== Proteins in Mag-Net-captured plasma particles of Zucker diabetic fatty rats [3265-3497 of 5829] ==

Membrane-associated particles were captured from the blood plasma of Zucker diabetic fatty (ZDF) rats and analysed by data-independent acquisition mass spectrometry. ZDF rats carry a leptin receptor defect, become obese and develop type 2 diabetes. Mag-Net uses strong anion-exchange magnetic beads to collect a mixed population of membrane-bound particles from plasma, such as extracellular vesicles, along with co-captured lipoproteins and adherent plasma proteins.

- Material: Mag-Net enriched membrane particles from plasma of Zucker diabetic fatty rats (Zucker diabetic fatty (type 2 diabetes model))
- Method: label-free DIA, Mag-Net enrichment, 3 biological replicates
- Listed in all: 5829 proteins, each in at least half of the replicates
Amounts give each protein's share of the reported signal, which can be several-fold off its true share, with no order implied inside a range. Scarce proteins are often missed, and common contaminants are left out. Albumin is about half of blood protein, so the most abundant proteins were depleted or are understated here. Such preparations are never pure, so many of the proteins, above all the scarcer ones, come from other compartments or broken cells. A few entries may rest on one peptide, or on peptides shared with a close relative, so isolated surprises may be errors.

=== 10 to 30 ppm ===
- Aip | annotated in: cytoplasm
- Atp6v1c1 | annotated in: cytoplasmic vesicle and secretory vesicle
- Ccdc124
- Cdh2 | annotated in: cell membrane and sarcolemma
- Clca1
- Col14a1
- Col6a3
- Ergic3
- Gosr2 | annotated in: Golgi and endoplasmic reticulum
- Herc1
- Hint1 | annotated in: cytoplasm and nucleus
- Htatip2
- Ibsp | annotated in: secreted
- Ints1
- Irgq
- Itga1 | annotated in: membrane
- Itgbl1 | annotated in: secreted
- Kbtbd7
- Lonp2 | annotated in: peroxisome
- Muc5b
- Prkra | annotated in: cytoplasm and perinuclear region
- Ptp4a2 | annotated in: cell membrane and early endosome
- Rapgef2 | annotated in: cell membrane and cytoplasm
- Rgs12 | annotated in: nucleus and cytoplasm
- Shbg | annotated in: secreted
- Slc25a22 | annotated in: mitochondrion
- Sts | annotated in: microsome membrane and endoplasmic reticulum
- Timm10b | annotated in: mitochondrion
- Tor1aip2 | annotated in: endoplasmic reticulum and nucleus
- Tsc2 | annotated in: lysosome and cytoplasm
- Ubtd1
- Unc119 | annotated in: cytoplasm and cytoskeleton

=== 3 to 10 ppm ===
- A2m
- Aagab
- Aarsd1
- Abcf2
- Abhd17a
- Acacb
- Ahsa2
- Aldoc
- Amdhd2
- Anapc7
- Anpep
- Appl1
- Aprt
- Arl5a
- Armcx3
- Ass1
- Atg9a
- Atox1
- Becn1
- Bloc1s1
- Bloc1s3
- C1galt1c1
- C1qtnf5
- Casp8
- Cav1
- Ccdc91
- Ccdc93
- Cd96
- Cdh16
- Cdk16
- Chmp1a
- Ciao2b
- Clptm1
- Clptm1l
- Cmc1
- Cnnm4
- Commd8
- Coq6
- Cpd
- Crat
- Crtap
- Csde1
- Csgalnact1
- Cux1-ps1
- Cyb5r1
- Cyld
- Dbi
- Dbt
- Dctn6
- Dcun1d1
- Def6
- Dennd4b
- Dmp1
- Dnaja3
- Dpy19l1
- Dym
- Eef1e1
- Eef2k
- Elp2
- ENSRNOG00000065690
- ENSRNOG00000068610
- ENSRNOG00000069260
- Entpd5
- Ercc6l
- Fam98a
- Fibp
- Fkbp3
- Fnta
- Frrs1
- Fstl1
- Gan
- Glmp
- Grk2
- Grk5
- Gtpbp6
- Hacl1
- Hadh
- Hnrnpa3
- Hs1bp3
- Hsd17b8
- Ifnar2
- Il3ra
- Irf9
- Itm2c
- Kdm3b
- Kras
- LOC100360610
- LOC120093525
- Loxl3
- Lrrc1
- Lss
- Ltn1
- Lyrm4
- Map2k4
- Map2k6
- Map3k2
- Mcrip1
- Mgat1
- Mical3
- Mios
- Mob2
- Mprip
- Mrpl3
- Myadml2
- Mydgf
- Naa25
- Naa30
- Neu1
- Np4
- Npc1
- Oaf
- Oat
- Olfml2b
- Orai2
- Ormdl3
- Pan2
- Pank4
- Paox
- Pdk3
- Pea15
- Pex1
- Pgm1
- Pigx
- Pikfyve
- Pip4k2c
- Pir
- Plpp3
- Plscr3
- Polr1c
- Pomgnt1
- Prep
- Pym1
- Rab9b
- Rabac1
- Rabif
- Rdh14
- Retsat
- RGD1310429
- Rhbdd1
- Rnase4
- Rpap1
- Rpl36
- Rtn4rl2
- Rufy3
- Rusf1
- Sdf2
- Sema6d
- Sh3bgrl
- Sh3glb2
- Sh3pxd2b
- Sik3
- Slc30a9
- Slc35a1
- Slc35a3
- Smim5
- Snrnp200
- Snx12
- Snx7
- Sptlc2
- Strbp
- Stx6
- Sugt1
- Syne1
- Syngr1
- Syvn1
- Tapt1
- Tbc1d14
- Tbce
- Tdo2
- Telo2
- Tep1
- Timp2
- Tln2
- Tmbim6
- Tmed8
- Tmem102
- Tmem106b
- Tnpo3
- Tpcn1
- Tsc1
- Tsc22d2
- Tsnax
- Tstd3
- Tubb4a
- Tubgcp3
- Tyk2
- Uba3
- Ubap2l
- Uchl5
- Ugt2b
- Ugt2b15
- Uqcc1
- Usp32
- Uvrag
- Vmp1
- Vps25
- Wipi2
- Xpot
- Ybx3
- Yipf5
- Zpr1